## 1-Methylnicotinamide

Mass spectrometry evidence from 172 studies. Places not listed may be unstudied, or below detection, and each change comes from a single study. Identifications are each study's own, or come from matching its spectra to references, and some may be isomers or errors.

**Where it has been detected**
* blood plasma (Homo sapiens) — 21 studies
* blood plasma (Mus musculus) — 10 studies
* liver (Mus musculus) — 10 studies
* blood serum (Mus musculus) — 9 studies
* urine (Homo sapiens) — 7 studies
* blood serum (Homo sapiens) — 7 studies
* cecal contents (Mus musculus) — 7 studies
* feces (Homo sapiens) — 6 studies
* heart (Mus musculus) — 6 studies
* feces (Mus musculus) — 5 studies
* gastrocnemius muscle (Mus musculus) — 4 studies
* liver (Homo sapiens) — 3 studies
* brain (Mus musculus) — 3 studies
* feces (microbial community with Homo sapiens) — 3 studies
* breast cancer cell lines (Homo sapiens) — 2 studies
* kidney cancer cell lines (Homo sapiens) — 2 studies
* liver cancer cell lines (Homo sapiens) — 2 studies
* prostate cancer cell lines (Homo sapiens) — 2 studies
* K562 cells (Homo sapiens) — 2 studies
* urine (Mus musculus) — 2 studies
* cecum (Mus musculus) — 2 studies
* cerebral cortex (Mus musculus) — 2 studies
* retina (Mus musculus) — 2 studies
* cerebrospinal fluid (Mus musculus) — 2 studies
* liver (Rattus norvegicus) — 2 studies
* hippocampus (Rattus norvegicus) — 2 studies
* right ventricle (Rattus norvegicus) — 2 studies
* blood plasma (Rattus norvegicus) — 2 studies
* cultured cells (Saccharomyces cerevisiae) — 2 studies
* mother bulb (Corydalis yanhusuo) — 1 study
* larva (Danio rerio) — 1 study
* fruit (Eriobotrya japonica) — 1 study
* autonomic ganglia cancer cell lines (Homo sapiens) — 1 study
* biliary tract cancer cell lines (Homo sapiens) — 1 study
* bone cancer cell lines (Homo sapiens) — 1 study
* central nervous system cancer cell lines (Homo sapiens) — 1 study
* endometrium cancer cell lines (Homo sapiens) — 1 study
* large intestine cancer cell lines (Homo sapiens) — 1 study
* lung cancer cell lines (Homo sapiens) — 1 study
* esophagus cancer cell lines (Homo sapiens) — 1 study
* ovary cancer cell lines (Homo sapiens) — 1 study
* pancreas cancer cell lines (Homo sapiens) — 1 study
* pleura cancer cell lines (Homo sapiens) — 1 study
* skin cancer cell lines (Homo sapiens) — 1 study
* soft tissue cancer cell lines (Homo sapiens) — 1 study
* stomach cancer cell lines (Homo sapiens) — 1 study
* thyroid cancer cells (Homo sapiens) — 1 study
* upper aerodigestive tract cancer cell lines (Homo sapiens) — 1 study
* urinary tract cancer cells (Homo sapiens) — 1 study
* RKO cells (Homo sapiens) — 1 study
* bladder cancer cells (Homo sapiens) — 1 study
* A549 cells (Homo sapiens) — 1 study
* A549 cells (Homo sapiens with Rickettsia parkeri) — 1 study
* tibia (Homo sapiens) — 1 study
* pancreas (Homo sapiens) — 1 study
* melanoma cells (Homo sapiens) — 1 study
* induced neurons (Homo sapiens) — 1 study
* prostate (Homo sapiens) — 1 study
* CML cell lines (Homo sapiens) — 1 study
* Ewing sarcoma cell lines (Homo sapiens) — 1 study
* bile duct cancer cell lines (Homo sapiens) — 1 study
* chondrosarcoma cell lines (Homo sapiens) — 1 study
* colorectal cancer cell lines (Homo sapiens) — 1 study
* endometrial cancer cell lines (Homo sapiens) — 1 study
* esophageal cancer cell lines (Homo sapiens) — 1 study
* giant cell tumor cells (Homo sapiens) — 1 study
* glioma cells (Homo sapiens) — 1 study
* NSCLC cell lines (Homo sapiens) — 1 study
* small cell lung cancer cells (Homo sapiens) — 1 study
* Hodgkin lymphoma cell lines (Homo sapiens) — 1 study
* medulloblastoma cell lines (Homo sapiens) — 1 study
* melanoma cell lines (Homo sapiens) — 1 study
* mesothelioma cell lines (Homo sapiens) — 1 study
* neuroblastoma cell lines (Homo sapiens) — 1 study
* osteosarcoma cell lines (Homo sapiens) — 1 study
* ovarian cancer cell lines (Homo sapiens) — 1 study
* pancreatic cancer cell lines (Homo sapiens) — 1 study
* blood serum (Homo sapiens with Plasmodium falciparum) — 1 study
* fibroblasts (Homo sapiens) — 1 study
* jejunum lumen (Homo sapiens) — 1 study
* midbrain organoids (Homo sapiens) — 1 study
* blood (Homo sapiens) — 1 study
* thyroid (Homo sapiens) — 1 study
* fallopian tube epithelial cells (Homo sapiens) — 1 study
* ovarian cancer cells (Homo sapiens) — 1 study
* UOK262 cells (Homo sapiens) — 1 study
* amniotic fluid (Homo sapiens) — 1 study
* esophagus (Homo sapiens) — 1 study
* KURAMOCHI cells (Homo sapiens) — 1 study
* cerebrospinal fluid (Homo sapiens) — 1 study
* primary tumor (Homo sapiens) — 1 study
* metastatic tumor (Homo sapiens) — 1 study
* JHOC-5 cells (Homo sapiens) — 1 study
* HT-1080 cells (Homo sapiens) — 1 study
* HEK293 cells (Homo sapiens) — 1 study
* iPSC-derived microglia (Homo sapiens) — 1 study
* vitreous humor (Homo sapiens) — 1 study
* IMR-90 cells (Homo sapiens) — 1 study
* clear cell renal cell carcinoma (Homo sapiens) — 1 study
* kidney (Homo sapiens) — 1 study
* neural progenitor cells (Homo sapiens) — 1 study
* iPSC-derived neural progenitor cells (Homo sapiens) — 1 study
* iPSC-derived forebrain neurons (Homo sapiens) — 1 study
* iPSC-derived forebrain excitatory neurons (Homo sapiens) — 1 study
* brain (Mesocricetus auratus) — 1 study
* gut (Mus musculus) — 1 study
* duodenum content (Mus musculus) — 1 study
* small intestinal content (Mus musculus) — 1 study
* feces (Mus musculus with Bacteroides acidifaciens) — 1 study
* feces (Mus musculus with Clostridia) — 1 study
* feces (Mus musculus with Escherichia coli) — 1 study
* NIH-3T3 cells (Mus musculus) — 1 study
* cecal contents (Mus musculus with Clostridioides difficile) — 1 study
* lung (Mus musculus) — 1 study
* C2C12 myoblasts (Mus musculus) — 1 study
* skeletal muscle (Mus musculus) — 1 study
* soft tissue sarcoma (Mus musculus) — 1 study
* cecal contents (Mus musculus with Bacteroides thetaiotaomicron with Collinsella aerofaciens with Eubacterium rectale with Parabacteroides distasonis with Edwardsiella tarda) — 1 study
* cecal contents (Mus musculus with Bacteroides thetaiotaomicron with Collinsella aerofaciens with Eubacterium rectale with Parabacteroides distasonis with Edwardsiella tarda with Clostridium sporogenes) — 1 study
* cecal contents (Mus musculus with Bacteroides thetaiotaomicron) — 1 study
* cecal contents (Mus musculus with Clostridium sporogenes) — 1 study
* cecal contents (Mus musculus with Anaerostipes sp.) — 1 study
* cecal contents (Mus musculus with Citrobacter portucalensis) — 1 study
* feces (Mus musculus with Bacteroides thetaiotaomicron with Collinsella aerofaciens with Eubacterium rectale with Parabacteroides distasonis with Edwardsiella tarda) — 1 study
* feces (Mus musculus with Bacteroides thetaiotaomicron with Collinsella aerofaciens with Eubacterium rectale with Parabacteroides distasonis with Edwardsiella tarda with Clostridium sporogenes) — 1 study
* feces (Mus musculus with Bacteroides thetaiotaomicron) — 1 study
* feces (Mus musculus with Clostridium sporogenes) — 1 study
* feces (Mus musculus with Anaerostipes sp.) — 1 study
* feces (Mus musculus with Citrobacter portucalensis) — 1 study
* urine (Mus musculus with Bacteroides thetaiotaomicron with Collinsella aerofaciens with Eubacterium rectale with Parabacteroides distasonis with Edwardsiella tarda) — 1 study
* urine (Mus musculus with Bacteroides thetaiotaomicron with Collinsella aerofaciens with Eubacterium rectale with Parabacteroides distasonis with Edwardsiella tarda with Clostridium sporogenes) — 1 study
* urine (Mus musculus with Bacteroides thetaiotaomicron) — 1 study
* urine (Mus musculus with Clostridium sporogenes) — 1 study
* urine (Mus musculus with Citrobacter portucalensis) — 1 study
* blood serum (Mus musculus with Bacteroides thetaiotaomicron with Collinsella aerofaciens with Eubacterium rectale with Parabacteroides distasonis with Edwardsiella tarda) — 1 study
* blood serum (Mus musculus with Bacteroides thetaiotaomicron with Collinsella aerofaciens with Eubacterium rectale with Parabacteroides distasonis with Edwardsiella tarda with Clostridium sporogenes) — 1 study
* blood serum (Mus musculus with Bacteroides thetaiotaomicron) — 1 study
* blood serum (Mus musculus with Clostridium sporogenes) — 1 study
* blood serum (Mus musculus with Anaerostipes sp.) — 1 study
* blood serum (Mus musculus with Citrobacter portucalensis) — 1 study
* blood plasma (Mus musculus with Plasmodium chabaudi) — 1 study
* kidney (Mus musculus) — 1 study
* brown adipose tissue (Mus musculus) — 1 study
* cecum (Mus musculus with Escherichia coli) — 1 study
* hematopoietic stem and progenitor cells (Mus musculus) — 1 study
* tumor-infiltrating neutrophils (Mus musculus) — 1 study
* AML12 cells (Mus musculus) — 1 study
* cecum (Mus musculus with microbial community) — 1 study
* intestinal epithelial cells (Mus musculus) — 1 study
* Fh1fl/fl cells (Mus musculus) — 1 study
* Fh1-/- cells (Mus musculus) — 1 study
* kidney epithelial cells (Mus musculus) — 1 study
* mesenchymal stem cells (Mus musculus) — 1 study
* spleen B cells (Mus musculus) — 1 study
* cecal contents (Mus musculus with Eggerthella lenta) — 1 study
* large intestine contents (Mus musculus) — 1 study
* large intestine contents (Mus musculus with Eggerthella lenta) — 1 study
* small intestine contents (Mus musculus) — 1 study
* small intestine contents (Mus musculus with Eggerthella lenta) — 1 study
* cultured kidney cells (Mus musculus) — 1 study
* fetal liver (Mus musculus) — 1 study
* bone marrow-derived macrophages (Mus musculus) — 1 study
* small intestine (Mus musculus) — 1 study
* frontal cortex (Mus musculus) — 1 study
* colon mucosa (Mus musculus) — 1 study
* cortex (Mus musculus) — 1 study
* hippocampus (Mus musculus) — 1 study
* stomach contents (Mus musculus) — 1 study
* proximal small intestine contents (Mus musculus) — 1 study
* mid small intestine contents (Mus musculus) — 1 study
* distal small intestine contents (Mus musculus) — 1 study
* Pfa1 cells (Mus musculus) — 1 study
* 3T3-L1 cells (Mus musculus) — 1 study
* astrocytes (Mus musculus) — 1 study
* portal vein plasma (Mus musculus) — 1 study
* small cell lung cancer cells (Mus musculus) — 1 study
* blood serum (Rattus norvegicus) — 1 study
* cortex (Rattus norvegicus) — 1 study
* hypothalamus (Rattus norvegicus) — 1 study
* gastrocnemius muscle (Rattus norvegicus) — 1 study
* skeletal muscle (vastus lateralis) (Rattus norvegicus) — 1 study
* heart (Rattus norvegicus) — 1 study
* kidney (Rattus norvegicus) — 1 study
* adrenal gland (Rattus norvegicus) — 1 study
* colon (Rattus norvegicus) — 1 study
* spleen (Rattus norvegicus) — 1 study
* ovary (Rattus norvegicus) — 1 study
* lung (Rattus norvegicus) — 1 study
* small intestine (Rattus norvegicus) — 1 study
* brown adipose tissue (Rattus norvegicus) — 1 study
* white adipose tissue (Rattus norvegicus) — 1 study
* vena cava (Rattus norvegicus) — 1 study
* blood plasma (Tamiasciurus hudsonicus) — 1 study
* gut (microbial community with Mus musculus) — 1 study
* small intestine contents (microbial community with Mus musculus) — 1 study
* cecal contents (microbial community with Mus musculus) — 1 study
* feces (microbial community with Mus musculus) — 1 study
* small intestine lumen (microbial community with Homo sapiens) — 1 study
* stool (microbial community with Homo sapiens) — 1 study

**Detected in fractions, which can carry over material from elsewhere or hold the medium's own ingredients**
* cultured cells, culture medium (Eggerthella lenta) — 1 study
* culture medium (Homo sapiens) — 1 study
* neural progenitor cells, culture medium (Homo sapiens) — 1 study
* mesenchymal stem cells, cytosol (Mus musculus) — 1 study
* mesenchymal stem cells, mitochondria (Mus musculus) — 1 study

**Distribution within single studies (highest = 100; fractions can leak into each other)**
* Mus musculus: hippocampus 100, olfactory bulb 80, basal ganglia 70, cerebral cortex 64, down to pons 29

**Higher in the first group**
* mouse 3T3-L1 cells; MDI differentiation day 4 vs undifferentiated: 1.6x (n=3)
* mouse 3T3-L1 cells; day 7 of differentiation vs day 0, control siRNA: 1.8x (n=3)
* plasma of fasted young adult female mice of the Snell line; Snell dwarf vs normal: 2.3x (n=8)
* plasma of fasted young adult male mice of the global GHR knockout line; GHR knockout vs wild type: 1.8x (n=6)
* plasma of fasted young adult male mice of the Snell line; Snell dwarf vs normal: 3.8x (n=6)
* EDTA blood plasma of 10-month-old male db/db mice vs EDTA blood plasma of 10-month-old male db/m mice; db/db diabetic vs db/m control, both at night (ZT17): 2.5x (n=3)
* blood plasma of adult patients hospitalized with suspected infection and control participants; melioidosis vs Escherichia coli infection: 2.2x (n=22)
* serum of adult humans with gallstone disease vs serum of adult humans; gallstone disease with Liver-Gallbladder Damp-Heat syndrome vs healthy: 1.7x (n=28)
* cecal contents of adult C57BL/6 mice; streptomycin treatment vs untreated: 6.8x (n=4)
* cecal contents of 129S1/SvImJ mice; metronidazole vs placebo, both on high-fat diet: 25x (n=4)
* cecal contents of C57BL/6J mice; metronidazole vs placebo, both on high-fat diet: 110x (n=4)
* cecal contents of C57BL/6J mice; vancomycin vs placebo, both on high-fat diet: 31x (n=4)
* cecal contents of C57BL/6 mice; DSS colitis (1.5% DSS for 5 days) vs control: 5.1x (n=5)
* luminal contents of the cecum of C57BL/6 mice; amoxicillin vs vehicle: 7.9x (n=6)
* cecal contents of BALB/c mice colonized with a 14-member synthetic human gut microbiota; fiber-rich vs fiber-free diet, both colonized with 14SM: 2.4x (n=4)
* cecal contents of BALB/c mice colonized with a 14-member synthetic human gut microbiota vs cecal contents of germ-free BALB/c mice; 14SM colonization vs germ-free, both on fiber-rich diet: 2.8x (n=4)
* met6 knockout Saccharomyces cerevisiae CEN.PK cells; 4 h methionine removal vs 0 h (methionine-supplemented): 21x (n=3)
* met6 knockout Saccharomyces cerevisiae CEN.PK cells; 15 h methionine removal vs 0 h (methionine-supplemented): 34x (n=3)
* complete vascular smooth muscle cell growth medium vs complete vascular smooth muscle cell growth medium, not exposed to cells; medium conditioned 24 h by pulmonary artery smooth muscle cells vs fresh growth medium: 690x (n=3)
* luminal contents of the distal small intestine of C57BL/6 mice; amoxicillin vs vehicle: 3.1x (n=6)
* esophageal mucosa tissue from people with or without esophageal squamous cell carcinoma; early stage ESCC tumour vs normal tissue: 4.2x (n=16)
* feces of adult male Swiss Webster mice; Bacteroides thetaiotaomicron mono-colonization vs germ-free: 1.7x (n=4)
* feces of adult male Swiss Webster mice; Citrobacter portucalensis mono-colonization vs germ-free: 2.6x (n=8)
* mouse Fh1-/- kidney-derived cell clones CL1 and CL19 vs mouse Fh1fl/fl kidney-derived cells; Fh1 knockout vs Fh1fl/fl, both with non-targeting siRNA: 5.1x (n=5)
* cultured human fibroblasts from patients; 5 days low serum vs standard culture, patient fibroblasts: 1.7x (n=7)
* cultured human fibroblasts from patients; 5 days low serum vs standard culture, control fibroblasts: 1.8x (n=7)
* gastrocnemius muscle of adult male F344 rats; 8 weeks of endurance training vs sedentary control: 2x (n=5)
* gastrocnemius muscle of 11-week-old male C57BL/6J mice; 7 days hindlimb immobilization vs control: 2.8x (n=4)
* gastrocnemius muscle of 11-week-old male C57BL/6J mice; FoxO1 transgenic vs wild type: 2.7x (n=4)
* gastrocnemius muscle of 4-month-old male FoxO1,3,4flox/flox mice; 11-day hindlimb immobilization vs control: 2.3x (n=4)
* hearts of 26-month-old C57BL/6 mice; NMN vs untreated, in old mice: 2.2x (n=10)
* hearts of 26-month-old C57BL/6 mice; SS-31 plus NMN vs untreated, in old mice: 2.5x (n=8)
* hearts of young adult (10-week-old) male C57BL/6J mice; LPS (3 mg/kg, 18 h) vs sham control: 1.5x (n=6)
* human HEK293 cells grown in DMEM with 10% dialyzed FBS; 10 mM N-methyl-arginine vs PBS vehicle, in sgTomato control cells: 1.7x (n=3)
* human HEK293 cells grown in DMEM with 10% dialyzed FBS; 20 mM N-methyl-arginine vs PBS vehicle, in sgTomato control cells: 2.2x (n=3)
* human HEK293 cells grown in DMEM with 10% dialyzed FBS; 20 mM N-methyl-arginine vs PBS vehicle, in ALDH7A1 knockout cells: 2.1x (n=3)
* iPSC-derived forebrain excitatory neurons differentiated in culture for 4 weeks; Fragile X syndrome vs CRISPR-corrected isogenic control: 9x (n=5)
* Fh1 floxed mouse kidney epithelial cells expressing Cas9; Fh1 knockout vs Fh1 floxed, both with Cas9 only: 3.5x (n=3)
* liver of adult female BALB/c mice; 4T1 breast cancer (14 days) vs sham, in wild type: 2.6x (n=5)
* human macrophages differentiated in culture from CD14+ blood monocytes with M-CSF; LPS and immune complexes for 24 h vs M0 (M-CSF only): 7.6x (n=3)
* human macrophages differentiated in culture from CD14+ blood monocytes with M-CSF; IFN-gamma and LPS for 24 h vs M0 (M-CSF only): 8.2x (n=3)
* human macrophages differentiated in culture from CD14+ blood monocytes with M-CSF; LPS and immune complexes for 72 h vs M0 (M-CSF only): quantified only in LPS/IC 72 h (n=3)
* human macrophages differentiated in culture from CD14+ blood monocytes with M-CSF; IFN-gamma and LPS for 72 h vs M0 (M-CSF only): quantified only in IFNg/LPS 72 h (n=3)
* tumor tissue from people with fibrolamellar carcinoma vs liver tissue from people; primary fibrolamellar carcinoma vs adjacent non-malignant liver: 2.9x (n=6)
* vastus lateralis muscle of adult female F344 rats; 8 weeks of endurance training vs sedentary control: 1.7x (n=5)
* vastus lateralis muscle of adult male F344 rats; 8 weeks of endurance training vs sedentary control: 1.5x (n=5)
* Gr1-positive tumor-associated myeloid cells isolated by magnetic beads from brain tumors of glioma-bearing mice; radiation plus nanoparticle therapy vs radiation alone: quantified only in radiation + nanoparticle (n=3)

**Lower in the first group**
* mouse 3T3-L1 cells; MDI differentiation day 2 vs undifferentiated: 1.6x (n=3)
* plasma of 129S6/SvEvTac mice from Taconic Farms; high-fat diet with placebo vs chow diet: 2x (n=4)
* serum of children; Plasmodium falciparum malaria vs before infection: 1.8x (n=99)
* serum of C57BL/6J mice bearing orthotopic PDAC tumors; metronidazole vs untreated: 1.8x (n=5)
* serum of male student race-walking athletes; immediately after race walk vs before race walk: 1.5x (n=19)
* serum of male student race-walking athletes; 3 h recovery after race walk vs before race walk: 1.9x (n=19)
* cecal content of cefoperazone-treated adult C57BL/6 mice; 30 h after C. difficile challenge vs before challenge: 2.2x (n=7)
* cecal contents of adult male Swiss Webster mice; conventional microbiota vs germ-free: 2.7x (n=3)
* cecal contents of BALB/c mice colonized with a 14-member synthetic human gut microbiota vs cecal contents of germ-free BALB/c mice; 14SM colonization vs germ-free, both on fiber-free diet: 1.9x (n=4)
* fresh cerebrospinal fluid of CD-1 mice vs fresh cerebrospinal fluid of adult CD-1 mice; embryonic (E14.5) CSF vs adult female CSF, both fresh: 2.4x (n=4)
* frozen cerebrospinal fluid of CD-1 mice vs frozen cerebrospinal fluid of adult CD-1 mice; embryonic (E14.5) CSF vs adult female CSF, both frozen: 2.2x (n=4)
* frozen cerebrospinal fluid of CD-1 mice vs frozen cerebrospinal fluid of adult CD-1 mice; embryonic (E14.5) CSF vs adult male CSF, both frozen: 2x (n=4)
* SAM1 SAM2 double-knockout Saccharomyces cerevisiae cells (CEN.PK); 2 h after SAM withdrawal vs 0 h: 13x (n=3)
* SAM1 SAM2 double-knockout Saccharomyces cerevisiae cells (CEN.PK); 4 h after SAM withdrawal vs 0 h: 7.5x (n=3)
* SAM1 SAM2 double-knockout Saccharomyces cerevisiae cells (CEN.PK); 6 h after SAM withdrawal vs 0 h: 4.6x (n=3)
* SAM1 SAM2 double-knockout Saccharomyces cerevisiae cells (CEN.PK); 15 h after SAM withdrawal vs 0 h: 4.2x (n=3)
* feces of germ-free C57BL/6 mice; Clostridia consortium colonization vs germ-free: 4.5x (n=4)
* feces of germ-free C57BL/6 mice; Escherichia coli colonization vs germ-free: 5x (n=3)
* feces of adult male Swiss Webster mice; conventional microbiota vs germ-free: 2.2x (n=3)
* feces of infants and young children; age 2 months vs birth: 4.7x (n=40)
* feces of infants and young children; age 6 months vs birth: 16x (n=40)
* feces of infants and young children; age 24 months vs birth: 380x (n=40)
* feces of adult male C57BL/6 mice; Altered Schaedler flora colonization vs germ-free: 2.5x (n=6)
* feces of adult male C57BL/6 mice; specific pathogen free microbiota vs germ-free: 1300x (n=6)
* gastrocnemius muscle of male C57BL/6J mice; aged (28 months) vs young (8 weeks): 1.7x (n=5)
* hearts of young adult (10-week-old) male C57BL/6J mice; TB-peptide after LPS vs LPS alone (3 mg/kg LPS, 18 h): 2.3x (n=6)
* human iPSC-derived forebrain excitatory neurons after 4 weeks of maturation; fragile X syndrome vs isogenic control: 2.1x (n=3)
* human K562 cells; GF109203X (5 µM, 6 days) vs vehicle, both in 2000 nM folic acid: 1.8x (n=4)
* human K562 cells; GF109203X (5 µM, 6 days) vs vehicle, both in 100 nM folic acid: 2.5x (n=4)
* liver of adult female BALB/c mice; Nnmt knockout vs wild type, both sham-operated: quantified only in WT sham (n=5)
* mother bulbs of field-grown Corydalis yanhusuo; maturity period vs expansion period: 1600x (n=3)
* Pfa1 mouse embryonic fibroblast cells; tamoxifen-induced GPX4 knockout (48 h) vs untreated: 2.1x (n=5)
* culture medium of Pfa1 mouse embryonic fibroblast cells; tamoxifen-induced GPX4 knockout (72 h) vs untreated: 2.4x (n=5)
* retinas of postnatal day 10 C57BL/6J mice; streptozotocin-induced hyperglycemia vs vehicle control: 2x (n=6)
* small cell lung cancer cells derived from Rb1/Trp53 floxed (RP) mouse tumours; ASCL1-high neuroendocrine floaters vs ASCL1-low non-neuroendocrine stickers: 49x (n=10)
* urine of adult male Swiss Webster mice; five-member bacterial community vs germ-free: 1.9x (n=3)
* urine of adult male Swiss Webster mice; six-member bacterial community vs germ-free: 2.8x (n=3)
* urine of adult male Swiss Webster mice; conventional microbiota vs germ-free: 1.7x (n=3)

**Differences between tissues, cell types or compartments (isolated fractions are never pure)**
* Mus musculus; cerebellum vs cerebral cortex, both 16 weeks old: 5.2x lower (n=16)
* Corydalis yanhusuo; son bulb vs mother bulb, expansion period: 2600x lower (n=3)